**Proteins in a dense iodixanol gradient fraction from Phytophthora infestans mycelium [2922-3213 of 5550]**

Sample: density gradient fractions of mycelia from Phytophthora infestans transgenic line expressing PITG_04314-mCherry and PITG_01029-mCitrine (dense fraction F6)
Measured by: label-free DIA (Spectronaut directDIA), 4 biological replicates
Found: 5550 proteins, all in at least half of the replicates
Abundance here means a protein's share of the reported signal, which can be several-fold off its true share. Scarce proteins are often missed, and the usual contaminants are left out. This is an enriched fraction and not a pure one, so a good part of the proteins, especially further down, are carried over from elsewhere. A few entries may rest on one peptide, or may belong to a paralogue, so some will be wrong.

2922. PITG_16209 (conserved hypothetical protein) [6.1 ppm]
2923. PITG_15833 (conserved hypothetical protein) [6.1 ppm]
2924. PITG_19850 (conserved hypothetical protein) [6.1 ppm]
2925. PITG_17834 (phospholipid hydroperoxide glutathione peroxidase, putative) [6.1 ppm]
2926. PITG_13758 (conserved hypothetical protein) [6.1 ppm]
2927. PITG_00647 (conserved hypothetical protein) [6.1 ppm]
2928. PITG_00590 (conserved hypothetical protein) [6 ppm, seen in 3 of 4]
2929. PITG_00109 (DEAD/DEAH box RNA helicase, putative) [6 ppm]
2930. PITG_01073 (conserved hypothetical protein) [6 ppm, seen in 3 of 4]
2931. PITG_01526 (dual specificity mitogen-activated protein kinase kinase, putative) [6 ppm, seen in 3 of 4]
2932. PITG_16360 (lysosomal Pro-X carboxypeptidase, putative) [6 ppm]
2933. PITG_05478 (conserved hypothetical protein) [6 ppm, seen in 3 of 4]
2934. PITG_03766 (conserved hypothetical protein) [6 ppm]
2935. PITG_03404 (conserved hypothetical protein) [6 ppm]
2936. PITG_02757 (pyruvate kinase) [6 ppm, seen in 3 of 4]
2937. PITG_13284 (conserved hypothetical protein) [6 ppm]
2938. PITG_10018 (BCCIP family protein) [6 ppm]
2939. PITG_03311 (regulator of chromosome condensation (RCC1)-like protein) [5.9 ppm, seen in 3 of 4]
2940. PITG_02673 (conserved hypothetical protein) [5.9 ppm, seen in 3 of 4]
2941. PITG_01201 (ATP-dependent DNA helicase, putative) [5.9 ppm, seen in 3 of 4]
2942. PITG_06800 (conserved hypothetical protein) [5.9 ppm]
2943. PITG_10270 (asparaginase, putative) [5.9 ppm, seen in 3 of 4]
2944. PITG_17003 (choline/ethanolamine kinase, putative) [5.9 ppm]
2945. PITG_05537 (copper-transporting ATPase, putative) [5.9 ppm, seen in 2 of 4]
2946. PITG_16926 (conserved hypothetical protein) [5.9 ppm, seen in 2 of 4]
2947. PITG_03850 (conserved hypothetical protein) [5.9 ppm]
2948. PITG_08581 (serine racemase, putative) [5.8 ppm]
2949. PITG_14599 (conserved hypothetical protein) [5.8 ppm, seen in 3 of 4]
2950. PITG_05855 (protein kinase, putative) [5.8 ppm, seen in 3 of 4]
2951. PITG_03575 (anoctamin-like protein) [5.8 ppm, seen in 3 of 4]
2952. PITG_08327 (ubiquitin-conjugating enzyme E2) [5.8 ppm]
2953. PITG_12471 (S-adenosyl-L-methionine-dependent methyltransferase mraW-like protein) [5.8 ppm, seen in 3 of 4]
2954. PITG_14973 (conserved hypothetical protein) [5.8 ppm]
2955. PITG_04683 (bifunctional folD protein) [5.8 ppm, seen in 3 of 4]
2956. PITG_18424 (snurportin-like protein) [5.8 ppm, seen in 3 of 4]
2957. PITG_19099 (elongator complex protein, putative) [5.8 ppm]
2958. PITG_02729 (chromodomain protein, putative) [5.8 ppm]
2959. PITG_02207 (conserved hypothetical protein) [5.8 ppm, seen in 3 of 4]
2960. PITG_07153 (serine protease family S10, putative) [5.8 ppm]
2961. PITG_18696 (replication factor C subunit, putative) [5.8 ppm, seen in 3 of 4]
2962. PITG_04527 (DNA replication licensing factor mcm4, putative) [5.8 ppm]
2963. PITG_06323 (endomembrane protein 70-like protein, putative) [5.8 ppm]
2964. PITG_04248 (NPP1-like protein) [5.8 ppm]
2965. PITG_21380 (conserved hypothetical protein) [5.7 ppm]
2966. PITG_12107 (conserved hypothetical protein) [5.7 ppm, seen in 3 of 4]
2967. PITG_10674 (CorA Metal Ion Transporter (MIT) Family) [5.7 ppm]
2968. PITG_05115 (HECT E3 ubiquitin ligase, putative) [5.7 ppm, seen in 3 of 4]
2969. PITG_01649 (AP-2 complex subunit sigma) [5.7 ppm, seen in 3 of 4]
2970. PITG_10514 (kinesin-like protein) [5.7 ppm]
2971. PITG_11980 (conserved hypothetical protein) [5.7 ppm, seen in 3 of 4]
2972. PITG_08375 (conserved hypothetical protein) [5.7 ppm, seen in 3 of 4]
2973. PITG_00978 (conserved hypothetical protein) [5.7 ppm, seen in 3 of 4]
2974. PITG_11461 (HECT E3 ubiquitin ligase, putative) [5.7 ppm, seen in 3 of 4]
2975. PITG_01759 (conserved hypothetical protein) [5.7 ppm, seen in 3 of 4]
2976. PITG_00754 (gamma-glutamyltranspeptidase, putative) [5.7 ppm]
2977. PITG_10830 (cyclin-dependent kinase with F-box domain, putative) [5.7 ppm, seen in 3 of 4]
2978. PITG_06358 (callose synthase, putative) [5.7 ppm, seen in 3 of 4]
2979. PITG_09940 (conserved hypothetical protein) [5.6 ppm, seen in 3 of 4]
2980. PITG_08781 (conserved hypothetical protein) [5.6 ppm]
2981. PITG_11106 (gamma-tubulin complex component, putative) [5.6 ppm, seen in 3 of 4]
2982. PITG_13493 (conserved hypothetical protein) [5.6 ppm, seen in 3 of 4]
2983. PITG_17782 (iron-sulfur cluster assembly protein, putative) [5.6 ppm]
2984. PITG_02043 (SWI/SNF-related matrix-associated actin-dependent regulator of chromatin, putative) [5.6 ppm]
2985. PITG_06943 (conserved hypothetical protein) [5.6 ppm, seen in 3 of 4]
2986. PITG_19153 (conserved hypothetical protein) [5.6 ppm, seen in 3 of 4]
2987. PITG_02346 (CCR4-NOT transcription complex subunit 7) [5.6 ppm]
2988. PITG_07257 (conserved hypothetical protein) [5.6 ppm]
2989. PITG_18473 (3-phosphoinositide-dependent protein kinase, putative) [5.6 ppm, seen in 3 of 4]
2990. PITG_13365 (Poly(U)-binding-splicing factor PUF60, putative) [5.5 ppm]
2991. PITG_00180 (conserved hypothetical protein) [5.5 ppm, seen in 3 of 4]
2992. PITG_08733 (conserved hypothetical protein) [5.5 ppm, seen in 2 of 4]
2993. PITG_08196 (conserved hypothetical protein) [5.5 ppm, seen in 3 of 4]
2994. PITG_19762 (conserved hypothetical protein) [5.5 ppm, seen in 3 of 4]
2995. PITG_02707 (serine protease family S01A, putative) [5.5 ppm, seen in 3 of 4]
2996. PITG_06984 (stromal cell-derived factor 2 precursor) [5.5 ppm]
2997. PITG_03872 (kinesin-like protein) [5.5 ppm, seen in 3 of 4]
2998. PITG_07011 (conserved hypothetical protein) [5.5 ppm, seen in 3 of 4]
2999. PITG_01798 (conserved hypothetical protein) [5.5 ppm, seen in 3 of 4]
3000. PITG_02720 (conserved hypothetical protein) [5.5 ppm, seen in 3 of 4]
3001. PITG_14886 (conserved hypothetical protein) [5.5 ppm]
3002. PITG_16584 (Crinkler (CRN) family protein) [5.5 ppm]
3003. PITG_03820 (conserved hypothetical protein) [5.5 ppm, seen in 3 of 4]
3004. PITG_06664 (conserved hypothetical protein) [5.5 ppm, seen in 2 of 4]
3005. PITG_19961 (glyceraldehyde-3-phosphate dehydrogenase) [5.5 ppm]
3006. PITG_01406 (conserved hypothetical protein) [5.5 ppm]
3007. PITG_00708 (thioredoxin, putative) [5.5 ppm]
3008. PITG_14572 (conserved hypothetical protein) [5.5 ppm]
3009. PITG_01237 (conserved hypothetical protein) [5.5 ppm]
3010. PITG_01647 (conserved hypothetical protein) [5.4 ppm, seen in 3 of 4]
3011. PITG_19168 (conserved hypothetical protein) [5.4 ppm]
3012. PITG_09553 (conserved hypothetical protein) [5.4 ppm, seen in 3 of 4]
3013. PITG_17264 (WD domain-containing protein, putative) [5.4 ppm]
3014. PITG_01902 (conserved hypothetical protein) [5.4 ppm]
3015. PITG_04725 (conserved hypothetical protein) [5.4 ppm, seen in 3 of 4]
3016. PITG_02810 (cell division cycle protein 16) [5.4 ppm, seen in 3 of 4]
3017. PITG_18185 (phospholipase D, Pi-sPLD-like-1) [5.4 ppm, seen in 3 of 4]
3018. PITG_05603 (conserved hypothetical protein) [5.4 ppm]
3019. PITG_05377 (methylenetetrahydrofolate reductase, putative) [5.4 ppm, seen in 3 of 4]
3020. PITG_14136 (tRNA-dihydrouridine synthase, putative) [5.4 ppm]
3021. PITG_09887 (alternative oxidase, putative) [5.4 ppm, seen in 2 of 4]
3022. PITG_03425 (glycoside hydrolase, putative) [5.4 ppm, seen in 2 of 4]
3023. PITG_06554 (cytochrome P450, putative) [5.4 ppm, seen in 3 of 4]
3024. PITG_16020 (conserved hypothetical protein) [5.3 ppm, seen in 3 of 4]
3025. PITG_03656 (inosine-5'-monophosphate dehydrogenase, putative) [5.3 ppm]
3026. PITG_14605 (conserved hypothetical protein) [5.3 ppm, seen in 3 of 4]
3027. PITG_14099 (conserved hypothetical protein) [5.3 ppm]
3028. PITG_04428 (conserved hypothetical protein) [5.3 ppm]
3029. PITG_08765 (RNA binding protein, putative) [5.3 ppm]
3030. PITG_10899 (protein kinase, putative) [5.3 ppm, seen in 3 of 4]
3031. PITG_11182 (conserved hypothetical protein) [5.3 ppm, seen in 3 of 4]
3032. PITG_02003 (conserved hypothetical protein) [5.3 ppm]
3033. PITG_11882 (conserved hypothetical protein) [5.2 ppm]
3034. PITG_11677 (diacylglycerol acyltransferase, putative) [5.2 ppm, seen in 3 of 4]
3035. PITG_07569 (secreted RxLR effector peptide protein, putative) [5.2 ppm, seen in 3 of 4]
3036. PITG_16462 (conserved hypothetical protein) [5.2 ppm]
3037. PITG_16770 (conserved hypothetical protein) [5.2 ppm]
3038. PITG_06133 (sugar fermentation stimulation protein) [5.2 ppm, seen in 3 of 4]
3039. PITG_17329 (COP9 signalosome complex subunit, putative) [5.2 ppm, seen in 3 of 4]
3040. PITG_12518 (conserved hypothetical protein) [5.2 ppm, seen in 3 of 4]
3041. PITG_16077 (D-isomer specific 2-hydroxyacid dehydrogenase, putative) [5.2 ppm]
3042. PITG_09034 (conserved hypothetical protein) [5.2 ppm, seen in 3 of 4]
3043. PITG_18547 (Crinkler (CRN) family protein) [5.1 ppm]
3044. PITG_19956 (conserved hypothetical protein) [5.1 ppm, seen in 3 of 4]
3045. PITG_00440 (myotubularin-like protein) [5.1 ppm]
3046. PITG_13551 (creatine kinase, mitochondrial precursor) [5.1 ppm, seen in 3 of 4]
3047. PITG_02288 (conserved hypothetical protein) [5.1 ppm, seen in 3 of 4]
3048. PITG_12958 (conserved hypothetical protein) [5.1 ppm]
3049. PITG_17036 (conserved hypothetical protein) [5.1 ppm]
3050. PITG_03014 (F-box protein, putative) [5.1 ppm, seen in 3 of 4]
3051. PITG_02281 (conserved hypothetical protein) [5.1 ppm]
3052. PITG_05509 (conserved hypothetical protein) [5.1 ppm]
3053. PITG_09870 (metalloprotease family M13, putative) [5.1 ppm, seen in 3 of 4]
3054. PITG_09281 (conserved hypothetical protein) [5.1 ppm, seen in 3 of 4]
3055. PITG_01128 (putative fatty-acid-CoA ligase, putative) [5.1 ppm, seen in 3 of 4]
3056. PITG_03408 (conserved hypothetical protein) [5.1 ppm, seen in 3 of 4]
3057. PITG_01048 (conserved hypothetical protein) [5.1 ppm]
3058. PITG_05465 (L-gulonolactone oxidase, putative) [5 ppm, seen in 3 of 4]
3059. PITG_11183 (conserved hypothetical protein) [5 ppm, seen in 3 of 4]
3060. PITG_10275 (conserved hypothetical protein) [5 ppm]
3061. PITG_05886 (peptidyl-prolyl cis-trans isomerase ppi1) [5 ppm, seen in 3 of 4]
3062. PITG_02495 (phosphatidylinositol kinase (PIK-L4)) [5 ppm, seen in 3 of 4]
3063. PITG_18328 (conserved hypothetical protein) [5 ppm]
3064. PITG_09699 (conserved hypothetical protein) [5 ppm]
3065. PITG_08195 (conserved hypothetical protein) [5 ppm, seen in 3 of 4]
3066. PITG_04534 (vacuolar protein sorting-associated protein 28) [5 ppm, seen in 3 of 4]
3067. PITG_09610 (U6 snRNA-associated Sm-like protein) [5 ppm, seen in 3 of 4]
3068. PITG_08845 (mannitol dehydrogenase, putative) [5 ppm, seen in 3 of 4]
3069. PITG_06003 (conserved hypothetical protein) [5 ppm, seen in 3 of 4]
3070. PITG_18235 (transmembrane protein, putative) [5 ppm]
3071. PITG_05127 (fatty acid desaturase, putative) [5 ppm, seen in 3 of 4]
3072. PITG_08094 (inorganic pyrophosphatase) [5 ppm]
3073. PITG_14002 (conserved hypothetical protein) [5 ppm]
3074. PITG_22989 (mitogen-activated protein kinase kinase, putative) [5 ppm, seen in 3 of 4]
3075. PITG_04764 (crinkler (CRN) family protein, putative) [5 ppm]
3076. PITG_08675 (conserved hypothetical protein) [5 ppm, seen in 3 of 4]
3077. PITG_12796 (short chain dehydrogenase, putative) [5 ppm, seen in 3 of 4]
3078. PITG_19471 (conserved hypothetical protein) [5 ppm]
3079. PITG_13768 (acyl-CoA-binding domain-containing protein, putative) [5 ppm]
3080. PITG_01738 (conserved hypothetical protein) [5 ppm, seen in 3 of 4]
3081. PITG_13779 (conserved hypothetical protein) [4.9 ppm, seen in 3 of 4]
3082. PITG_01440 (conserved hypothetical protein) [4.9 ppm, seen in 3 of 4]
3083. PITG_00882 (ATP-binding Cassette (ABC) Superfamily) [4.9 ppm, seen in 3 of 4]
3084. PITG_01470 (syntaxin-like protein) [4.9 ppm, seen in 3 of 4]
3085. PITG_09791 (seryl-tRNA synthetase) [4.9 ppm]
3086. PITG_16433 (conserved hypothetical protein) [4.9 ppm, seen in 3 of 4]
3087. PITG_01335 (conserved hypothetical protein) [4.9 ppm, seen in 3 of 4]
3088. PITG_11234 (conserved hypothetical protein) [4.9 ppm, seen in 3 of 4]
3089. PITG_12932 (conserved hypothetical protein) [4.9 ppm, seen in 3 of 4]
3090. PITG_20330 (trafficking protein particle complex subunit 10, putative) [4.9 ppm, seen in 3 of 4]
3091. PITG_11029 (conserved hypothetical protein) [4.9 ppm]
3092. PITG_06715 (serine/threonine-protein phosphatase PP2A catalytic subunit) [4.9 ppm]
3093. PITG_12277 (conserved hypothetical protein) [4.9 ppm, seen in 3 of 4]
3094. PITG_03097 (conserved hypothetical protein) [4.9 ppm, seen in 3 of 4]
3095. PITG_06222 (lysyl-tRNA synthetase) [4.9 ppm]
3096. PITG_08206 (signal peptidase complex subunit 3, putative) [4.9 ppm, seen in 2 of 4]
3097. PITG_13013 (nitrite reductase) [4.8 ppm]
3098. PITG_09449 (SCO1 family protein) [4.8 ppm]
3099. PITG_02034 (zinc transporter, putative) [4.8 ppm, seen in 2 of 4]
3100. PITG_19158 (conserved hypothetical protein) [4.8 ppm]
3101. PITG_05961 (conserved hypothetical protein) [4.8 ppm, seen in 3 of 4]
3102. PITG_01398 (beta-glucosidase, putative) [4.8 ppm]
3103. PITG_20907 (cobalamin synthesis protein, putative) [4.8 ppm]
3104. PITG_13753 (choline/Carnitine O-acyltransferase, putative) [4.8 ppm, seen in 3 of 4]
3105. PITG_11366 (F-actin-capping protein subunit beta, putative) [4.8 ppm]
3106. PITG_15097 (conserved hypothetical protein) [4.8 ppm, seen in 2 of 4]
3107. PITG_21257 (conserved hypothetical protein) [4.8 ppm, seen in 2 of 4]
3108. PITG_08200 (neuroguidin-like protein) [4.8 ppm]
3109. PITG_06518 (phospho-2-dehydro-3-deoxyheptonate aldolase) [4.8 ppm, seen in 3 of 4]
3110. PITG_00201 (conserved hypothetical protein) [4.8 ppm]
3111. PITG_19768 (conserved hypothetical protein) [4.8 ppm, seen in 3 of 4]
3112. PITG_05604 (conserved hypothetical protein) [4.8 ppm, seen in 3 of 4]
3113. PITG_01131 (conserved hypothetical protein) [4.8 ppm]
3114. PITG_14223 (conserved hypothetical protein) [4.7 ppm]
3115. PITG_17987 (conserved hypothetical protein) [4.7 ppm, seen in 2 of 4]
3116. PITG_06111 (conserved hypothetical protein) [4.7 ppm, seen in 3 of 4]
3117. PITG_05945 (conserved hypothetical protein) [4.7 ppm, seen in 3 of 4]
3118. PITG_03779 (anaphase-promoting complex subunit, putative) [4.7 ppm, seen in 2 of 4]
3119. PITG_06921 (conserved hypothetical protein) [4.7 ppm]
3120. PITG_04377 (conserved hypothetical protein) [4.7 ppm, seen in 3 of 4]
3121. PITG_08481 (regulator of chromosome condensation (RCC1)-like protein) [4.7 ppm]
3122. PITG_04579 (conserved hypothetical protein) [4.7 ppm, seen in 3 of 4]
3123. PITG_08677 (inositol 2-dehydrogenase, putative) [4.7 ppm]
3124. PITG_00335 (conserved hypothetical protein) [4.7 ppm]
3125. PITG_00155 (conserved hypothetical protein) [4.7 ppm]
3126. PITG_16062 (conserved hypothetical protein) [4.7 ppm, seen in 2 of 4]
3127. PITG_06914 (conserved hypothetical protein) [4.7 ppm, seen in 3 of 4]
3128. PITG_04037 (tRNA uridine 5-carboxymethylaminomethyl modification enzyme gidA) [4.7 ppm]
3129. PITG_08580 (conserved hypothetical protein) [4.7 ppm, seen in 3 of 4]
3130. PITG_20383 (conserved hypothetical protein) [4.6 ppm, seen in 3 of 4]
3131. PITG_08048 (conserved hypothetical protein) [4.6 ppm, seen in 3 of 4]
3132. PITG_05079 (glycosyltransferase) [4.6 ppm, seen in 3 of 4]
3133. PITG_01287 (conserved hypothetical protein) [4.6 ppm, seen in 3 of 4]
3134. PITG_08674 (conserved hypothetical protein) [4.6 ppm, seen in 3 of 4]
3135. PITG_18826 (Crinkler (CRN) family protein) [4.6 ppm]
3136. PITG_01229 (conserved hypothetical protein) [4.6 ppm, seen in 3 of 4]
3137. PITG_14353 (F-actin-capping protein subunit alpha, putative) [4.6 ppm]
3138. PITG_01257 (nucleoporin NUP85-like protein) [4.6 ppm, seen in 3 of 4]
3139. PITG_02260 (C2 domain-containing protein, putative) [4.6 ppm]
3140. PITG_11869 (SUMO-activating enzyme (SAE), putative) [4.6 ppm]
3141. PITG_00516 (conserved hypothetical protein) [4.6 ppm]
3142. PITG_01426 (conserved hypothetical protein) [4.6 ppm, seen in 3 of 4]
3143. PITG_19041 (protein kinase, putative) [4.6 ppm, seen in 3 of 4]
3144. PITG_21336 (patatin like protein) [4.6 ppm, seen in 3 of 4]
3145. PITG_02697 (ATP-binding Cassette (ABC) Superfamily) [4.6 ppm, seen in 3 of 4]
3146. PITG_16353 (conserved hypothetical protein) [4.6 ppm]
3147. PITG_09493 (Mitochondrial Protein Translocase (MPT) Family) [4.6 ppm, seen in 3 of 4]
3148. PITG_00641 (conserved hypothetical protein) [4.6 ppm, seen in 3 of 4]
3149. PITG_02093 (pre-rRNA-processing protein ESF2) [4.6 ppm, seen in 2 of 4]
3150. PITG_18633 (tRNA pseudouridine synthase B, putative) [4.6 ppm, seen in 3 of 4]
3151. PITG_13276 (conserved hypothetical protein) [4.6 ppm, seen in 3 of 4]
3152. PITG_06408 (conserved hypothetical protein) [4.6 ppm]
3153. PITG_11154 (conserved hypothetical protein) [4.5 ppm, seen in 3 of 4]
3154. PITG_11802 (conserved hypothetical protein) [4.5 ppm, seen in 3 of 4]
3155. PITG_02103 (glycoside hydrolase, putative) [4.5 ppm]
3156. PITG_13320 (conserved hypothetical protein) [4.5 ppm]
3157. PITG_14172 (conserved hypothetical protein) [4.5 ppm]
3158. PITG_03075 (Cullin family protein, putative) [4.5 ppm, seen in 3 of 4]
3159. PITG_21277 (conserved hypothetical protein) [4.5 ppm]
3160. PITG_06589 (conserved hypothetical protein) [4.5 ppm]
3161. PITG_03343 (conserved hypothetical protein) [4.5 ppm, seen in 3 of 4]
3162. PITG_13427 (glutathione reductase) [4.5 ppm]
3163. PITG_01996 (transcription factor, putative) [4.5 ppm, seen in 3 of 4]
3164. PITG_12304 (TATA-box-binding protein, putative) [4.5 ppm]
3165. PITG_02448 (conserved hypothetical protein) [4.5 ppm, seen in 3 of 4]
3166. PITG_16645 (conserved hypothetical protein) [4.5 ppm, seen in 3 of 4]
3167. PITG_00416 (calcium-dependent protein kinase, putative) [4.5 ppm, seen in 3 of 4]
3168. PITG_04918 (alanyl-tRNA synthetase, putative) [4.5 ppm, seen in 3 of 4]
3169. PITG_17706 (conserved hypothetical protein) [4.5 ppm, seen in 3 of 4]
3170. PITG_09890 (alternative oxidase, mitochondrial precursor) [4.5 ppm, seen in 3 of 4]
3171. PITG_16038 (conserved hypothetical protein) [4.5 ppm]
3172. PITG_16727 (conserved hypothetical protein) [4.5 ppm]
3173. PITG_00688 (cytochrome oxidase assembly protein, putative) [4.4 ppm, seen in 3 of 4]
3174. PITG_10444 (tRNA(Ile)-lysidine synthase, putative) [4.4 ppm, seen in 3 of 4]
3175. PITG_08377 (conserved hypothetical protein) [4.4 ppm]
3176. PITG_15496 (acyl-CoA synthetase, putative) [4.4 ppm]
3177. PITG_10520 (kinesin-like protein) [4.4 ppm, seen in 3 of 4]
3178. PITG_14587 (conserved hypothetical protein) [4.4 ppm]
3179. PITG_16233 (secreted RxLR effector peptide protein, putative) [4.4 ppm, seen in 3 of 4]
3180. PITG_03169 (GPN-loop GTPase, putative) [4.4 ppm, seen in 3 of 4]
3181. PITG_20041 (conserved hypothetical protein) [4.4 ppm]
3182. PITG_08131 (oxidoreductase htatip2-like protein) [4.4 ppm]
3183. PITG_16053 (conserved hypothetical protein) [4.4 ppm, seen in 3 of 4]
3184. PITG_03750 (endo-1,3(4)-beta-glucanase, putative) [4.4 ppm]
3185. PITG_18538 (3-isopropylmalate dehydratase large subunit, putative) [4.4 ppm, seen in 3 of 4]
3186. PITG_10487 (conserved hypothetical protein) [4.4 ppm]
3187. PITG_01858 (Der1-like family, putative) [4.4 ppm, seen in 3 of 4]
3188. PITG_05653 (protein kinase, putative) [4.4 ppm]
3189. PITG_17953 (COP9 signalosome complex subunit 2) [4.4 ppm, seen in 3 of 4]
3190. PITG_02001 (conserved hypothetical protein) [4.4 ppm]
3191. PITG_17245 (conserved hypothetical protein) [4.4 ppm, seen in 2 of 4]
3192. PITG_09539 (hypothetical protein) [4.4 ppm]
3193. PITG_20284 (hypothetical protein) [4.4 ppm, seen in 3 of 4]
3194. PITG_16203 (purine nucleoside phosphorylase 1) [4.4 ppm]
3195. PITG_06545 (exonuclease 1, putative) [4.4 ppm]
3196. PITG_00942 (conserved hypothetical protein) [4.4 ppm, seen in 3 of 4]
3197. PITG_01182 (conserved hypothetical protein) [4.4 ppm]
3198. PITG_16538 (conserved hypothetical protein) [4.3 ppm]
3199. PITG_18107 (Der1-like family, putative) [4.3 ppm, seen in 3 of 4]
3200. PITG_17239 (calcineurin-like phosphoesterase, putative) [4.3 ppm, seen in 2 of 4]
3201. PITG_16138 (exosome complex exonuclease RRP42-like protein) [4.3 ppm, seen in 3 of 4]
3202. PITG_08578 (Mitochondrial Carrier (MC) Family) [4.3 ppm]
3203. PITG_08367 (conserved hypothetical protein) [4.3 ppm, seen in 3 of 4]
3204. PITG_10196 (conserved hypothetical protein) [4.3 ppm]
3205. PITG_19428 (prephenate dehydratase, putative) [4.3 ppm, seen in 3 of 4]
3206. PITG_18624 (kinesin-like protein) [4.3 ppm, seen in 3 of 4]
3207. PITG_05375 (conserved hypothetical protein) [4.3 ppm, seen in 3 of 4]
3208. PITG_03756 (kinesin-like protein) [4.3 ppm, seen in 3 of 4]
3209. PITG_13910 (conserved hypothetical protein) [4.3 ppm, seen in 3 of 4]
3210. PITG_05989 (myb-like DNA-binding protein, putative) [4.3 ppm, seen in 3 of 4]
3211. PITG_17748 (leucyl-tRNA synthetase, putative) [4.3 ppm, seen in 2 of 4]
3212. PITG_17346 (conserved hypothetical protein) [4.3 ppm, seen in 3 of 4]
3213. PITG_13997 (serine/threonine protein kinase) [4.3 ppm]